Arabidopsis thaliana FTRA2 Ferredoxin-thioredoxin reductase subunit A2, chloroplastic

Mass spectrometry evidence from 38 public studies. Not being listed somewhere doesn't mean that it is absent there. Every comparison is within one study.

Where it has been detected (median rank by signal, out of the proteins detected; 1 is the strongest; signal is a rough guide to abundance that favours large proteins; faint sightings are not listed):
• shoot | rank 830 of 5200 (4 studies, 300 to 1600)
• rosette | rank 920 of 3800 (3 studies, 650 to 970)
• seedling | rank 1100 of 4700 (11 studies, middle half 1000 to 1800)
• leaf | rank 1000 of 2600 (12 studies, middle half 880 to 1400)
• whole plant | rank 1800 of 4800 (4 studies, 450 to 2200)
• root | rank 2400 of 7600 (3 studies, 2400 to 3600)
• seed | rank 3600 of 7800 (1 study)

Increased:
• 8 h white light vs 0 h (etiolated) — whole seedlings of Arabidopsis thaliana Col-0 grown 3 days in the dark — 1.7× (n=3)
• 24 h white light vs 0 h (etiolated) — whole seedlings of Arabidopsis thaliana Col-0 grown 3 days in the dark — 3.1× (n=3)
• 48 h white light vs 0 h (etiolated) — whole seedlings of Arabidopsis thaliana Col-0 grown 3 days in the dark — 4.6× (n=3)
• 72 h white light vs 0 h (etiolated) — whole seedlings of Arabidopsis thaliana Col-0 grown 3 days in the dark — 4.3× (n=3)
• 96 h white light vs 0 h (etiolated) — whole seedlings of Arabidopsis thaliana Col-0 grown 3 days in the dark — 3.9× (n=3)
• light-grown vs dark-grown — Arabidopsis thaliana cell suspension cultures — 2.4× (n=4)

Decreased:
• iron deficiency vs control — rosette leaves of hydroponically grown Arabidopsis thaliana Col-0 plants — 4.1× (n=4)
• simultaneous copper and iron deficiency vs control — rosette leaves of hydroponically grown Arabidopsis thaliana Col-0 plants — 3.3× (n=4)
• pNHP2 line vs wild type — leaves of 28-day-old Arabidopsis thaliana plants — 1.5× (n=3)
• bpg2 mutant with heterozygous uS10c deletion vs wild type — 3-day-old Arabidopsis thaliana seedlings — 4.4× (n=3)
• 150 mM NaCl for 2 days vs untreated, in Col-0 — seedlings of Arabidopsis thaliana Col-0 — 2.5× (n=3)
• snap33-1 mutant vs wild type — 12-day-old Arabidopsis thaliana seedlings — 1.5× (n=3)
• nitrogen starvation vs control with nitrogen — Arabidopsis thaliana Col-0 plants — 1.8× (n=4)
• carbon starvation vs control with carbon, in atg5 knockout — Arabidopsis thaliana plants — 1.6× (n=4)
• nitrogen starvation vs control with nitrogen, in atg5 knockout — Arabidopsis thaliana plants — 2.3× (n=4)
• nitrogen starvation vs control with nitrogen, in atg7 knockout — Arabidopsis thaliana plants — 2.3× (n=4)
• nitrogen starvation vs control with nitrogen, in atg8 nine-gene mutant — Arabidopsis thaliana plants — 2× (n=4)